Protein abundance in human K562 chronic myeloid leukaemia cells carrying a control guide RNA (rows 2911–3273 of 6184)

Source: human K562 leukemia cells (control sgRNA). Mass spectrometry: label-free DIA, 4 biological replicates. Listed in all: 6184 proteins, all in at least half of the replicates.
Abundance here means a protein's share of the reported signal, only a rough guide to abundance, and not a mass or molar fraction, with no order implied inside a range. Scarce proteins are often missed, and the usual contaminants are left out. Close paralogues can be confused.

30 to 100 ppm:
symbol	protein id
AAGAB	Q6PD74
ABCD3	P28288
ABHD16A	O95870
ABL1	P00519
ABT1	Q9ULW3
AGAP3	Q96P47
AGPAT1	Q99943
AGRN	O00468
ALDH1L2	Q3SY69
ALDH6A1	Q02252
ANAPC1	Q9H1A4
ANKHD1	Q8IWZ3
ARAF	P10398
ARAP1	Q96P48
ARHGAP12	Q8IWW6
ARL3	P36405
ARL6IP6	Q8N6S5
ARMT1	Q9H993
ASCC3	Q8N3C0
ATG7	O95352
AVL9	Q8NBF6
BABAM1	Q9NWV8
BAG3	O95817
BAZ2A	Q9UIF9
BLOC1S3	Q6QNY0
BOLA3	Q53S33
BRAP	Q7Z569
BRD3	Q15059
BRI3BP	Q8WY22
C11orf54	Q9H0W9
C8orf33	Q9H7E9
CASP6	P55212
CCDC88A	Q3V6T2
CDC34	P49427
CDC40	O60508
CDCA5	Q96FF9
CDCA8	Q53HL2
CDS2	O95674
CEP290	O15078
CFDP1	Q9UEE9
CHCHD1	Q96BP2
CHD1	O14646
CHMP1B	Q7LBR1
CHMP4BP1/CHMP4B	P59074
CKAP2	Q8WWK9
CLNS1A	P54105
CLPTM1	O96005
CMIP	Q8IY22
CNOT9	Q92600
COMMD2	Q86X83
COPS8	Q99627
COX7C	P15954
CSNK1D	P48730
CTSA	P10619
CUTC	Q9NTM9
CWC22	Q9HCG8
CWF19L1	Q69YN2
CYB5B	O43169
CYP20A1	Q6UW02
DAXX	Q9UER7
DBR1	Q9UK59
DCAF8	Q5TAQ9
DCTD	P32321
DDX10	Q13206
DDX49	Q9Y6V7
DHODH	Q02127
DHRS1	Q96LJ7
DHRS7B	Q6IAN0
DHX29	Q7Z478
DLGAP5	Q15398
DMAP1	Q9NPF5
DMD	P11532
DNAJC1	Q96KC8
DNAJC10	Q8IXB1
DNAJC17	Q9NVM6
DNAJC3	Q13217
DNASE2	O00115
DOHH	Q9BU89
DONSON	Q9NYP3
DPH5	Q9H2P9
DPY19L3	Q6ZPD9
DYNC1LI2	O43237
EDC3	Q96F86
EED	O75530
EHD2	Q9NZN4
ELF1	P32519
ELF4	Q99607
ENOPH1	Q9UHY7
EPM2AIP1	Q7L775
ERCC3	P19447
ERG28	Q9UKR5
FAM120A	Q9NZB2
FASTKD1	Q53R41
FN3K	Q9H479
FN3KRP	Q9HA64
FNBP4	Q8N3X1
FRRS1	Q6ZNA5
FTSJ1	Q9UET6
FXR2	P51116
GAB2	Q9UQC2
GABARAP	O95166
GALNT11	Q8NCW6
GALNT7	Q86SF2
GAMT	Q14353
GATAD2B	Q8WXI9
GATB	O75879
GBF1	Q92538
GCAT	O75600
GET4	Q7L5D6
GIGYF2	Q6Y7W6
GINS4	Q9BRT9
GK	P32189
GLMN	Q92990
GNPAT	O15228
GPD1L	Q8N335
GRB10	Q13322
GRK2	P25098
GRPEL2	Q8TAA5
GTF2A2	P52657
GTF2H4	Q92759
GTF3C1	Q12789
GTPBP1	O00178
GTPBP10	A4D1E9
HBQ1	P09105
HIRA	P54198
HMGCL	P35914
HRC	P23327
HSD17B8	Q92506
IGBP1	P78318
ILKAP	Q9H0C8
INF2	Q27J81
INTS14	Q96SY0
IPO8	O15397
IQGAP2	Q13576
IRF3	Q14653
ISCU	Q9H1K1
ITGB6	P18564
KAT8	Q9H7Z6
KDM3B	Q7LBC6
KIF4A	O95239
KLHDC4	Q8TBB5
L2HGDH	Q9H9P8
LAGE3	Q14657
LAMTOR3	Q9UHA4
LDAH	Q9H6V9
LEPROTL1	O95214
LGALS8	O00214
LIG1	P18858
LRRFIP1	Q32MZ4
LTN1	O94822
LUC7L	Q9NQ29
LYRM2	Q9NU23
MAEA	Q7L5Y9
MAIP1	Q8WWC4
MAP1S	Q66K74
MAP4K4/MINK1	O95819
MAP7D1	Q3KQU3
MAPK14	Q16539
MARK3/MARK2	P27448
MBD2	Q9UBB5
MCAT	Q8IVS2
MCM3AP	O60318
MCU	Q8NE86
MCUR1	Q96AQ8
MED20	Q9H944
MED25	Q71SY5
MGME1	Q9BQP7
MGST1	P10620
MIA2	Q96PC5
MORC2	Q9Y6X9
MPHOSPH6	Q99547
MRM3	Q9HC36
MRPL20	Q9BYC9
MRPL28	Q13084
MRPL35	Q9NZE8
MRPS11	P82912
MRPS21	P82921
MSI2	Q96DH6
MSMO1	Q15800
MTA1/MTA3	Q13330
MTF2	Q9Y483
MUC2	Q02817
MVK	Q03426
NAA20	P61599
NAGA	P17050
NCBP3	Q53F19
NDRG2	Q9UN36
NDUFA12	Q9UI09
NEDD4/NEDD4L	P46934
NELFA	Q9H3P2
NFATC2	Q13469
NMNAT1	Q9HAN9
NOL8	Q76FK4
NOSTRIN	Q8IVI9
NSD1	Q96L73
NUBP2	Q9Y5Y2
NUF2	Q9BZD4
NXT2	Q9NPJ8
ODR4	Q5SWX8
ORC1	Q13415
ORC2	Q13416
OSTF1	Q92882
OTUD4	Q01804
OTULIN	Q96BN8
PAPOLA	P51003
PARG	Q86W56
PATL1	Q86TB9
PAXBP1	Q9Y5B6
PCBD2	Q9H0N5
PCID2	Q5JVF3
PEPD	P12955
PFN3	P60673
PGGT1B	P53609
PHACTR4	Q8IZ21
PHF10	Q8WUB8
PHIP	Q8WWQ0
PHKB	Q93100
PI4KA	P42356
PITPNA	Q00169
PKMYT1	Q99640
PLCB3	Q01970
PLEKHF2	Q9H8W4
PLIN4	Q96Q06
POFUT1	Q9H488
POGZ	Q7Z3K3
POLD3	Q15054
POLR1B	Q9H9Y6
POLR1F	Q3B726
POLR2G	P62487
POLR3A	O14802
POLR3C	Q9BUI4
PPP1R2	P41236
PPP4R1	Q8TF05
PPP4R2	Q9NY27
PPP4R3B/PPP4R3A	Q5MIZ7
PRKCA	P17252
PRKCI	P41743
PRPF39	Q86UA1
RAB11FIP1	Q6WKZ4
RAB24	Q969Q5
RAB32	Q13637
RAB6B	Q9NRW1
RAC1	P63000
RAP1A	P62834
RARS2	Q5T160
RB1	P06400
RBM45	Q8IUH3
RBMXL1	Q96E39
RDH14	Q9HBH5
RFX5	P48382
RING1	Q06587
RMDN1	Q96DB5
RNASEH2B	Q5TBB1
ROCK2	O75116
RPS6KA1	Q15418
RPS6KB1	P23443
RPTOR	Q8N122
RPUSD2	Q8IZ73
RRAGC	Q9HB90
RRP36	Q96EU6
RUFY1	Q96T51
RUSF1	Q96GQ5
RWDD1	Q9H446
RWDD4	Q6NW29
SBF1	O95248
SCARB2	Q14108
SCYL1	Q96KG9
SDSL	Q96GA7
SEC24D	O94855
SENP3	Q9H4L4
SF3B5	Q9BWJ5
SFN	P31947
SHMT1	P34896
SIPA1	Q96FS4
SIPA1L1	O43166
SLBP	Q14493
SLC12A2	P55011
SLC33A1	O00400
SLC37A4	O43826
SLC4A1AP	Q9BWU0
SLC6A6	P31641
SMARCAD1	Q9H4L7
SMG1	Q96Q15
SMNDC1	O75940
SMURF1	Q9HCE7
SMYD5	Q6GMV2
SNUPN	O95149
SPAG5	Q96R06
SPAG7	O75391
SPRYD4	Q8WW59
SRP19	P09132
STIL	Q15468
STK24	Q9Y6E0
SUPT6H	Q7KZ85
TAF7	Q15545
TAPBP	O15533
TBC1D10B	Q4KMP7
TBP	P20226
TELO2	Q9Y4R8
TFCP2	Q12800
TIMM10	P62072
TIMM29	Q9BSF4
TLE3	Q04726
TMA16	Q96EY4
TMEM11	P17152
TMEM126B	Q8IUX1
TMEM192	Q8IY95
TMEM38B	Q9NVV0
TMX3	Q96JJ7
TMX4	Q9H1E5
TNFRSF8	P28908
TNIK	Q9UKE5
TOLLIP	Q9H0E2
TOP3B	O95985
TOR1A	O14656
TOX4	O94842
TRABD	Q9H4I3
TRIM11	Q96F44
TRIM65	Q6PJ69
TSC22D4	Q9Y3Q8
TST	Q16762
TUBGCP2	Q9BSJ2
TUBGCP4	Q9UGJ1
TUT1	Q9H6E5
TWSG1	Q9GZX9
TYK2	P29597
UBE2D1	P51668
UBE2R2	Q712K3
UBE4A	Q14139
UBE4B	O95155
UBQLN1	Q9UMX0
UNC119B	A6NIH7
USE1	Q9NZ43
USP11	P51784
USP32	Q8NFA0
USP47	Q96K76
VAC14	Q08AM6
VAMP3	Q15836
VAV1	P15498
VMA12	Q8N511
VPS18	Q9P253
VPS25	Q9BRG1
VPS26B	Q4G0F5
VPS36	Q86VN1
VPS39	Q96JC1
WDR48	Q8TAF3
WDTC1	Q8N5D0
WIZ	O95785
WRNIP1	Q96S55
XPO6	Q96QU8
YES1	P07947
YIPF4	Q9BSR8
YTHDF1	Q9BYJ9
YTHDF3	Q7Z739
YY1	P25490
ZC3H7A	Q8IWR0
ZFP82/ZNF461/ZFP14/…	Q8N141
ZFYVE16	Q7Z3T8
ZMYM4	Q5VZL5
ZMYND8	Q9ULU4
ZNF316	A6NFI3
ZNF330	Q9Y3S2
ZNF346	Q9UL40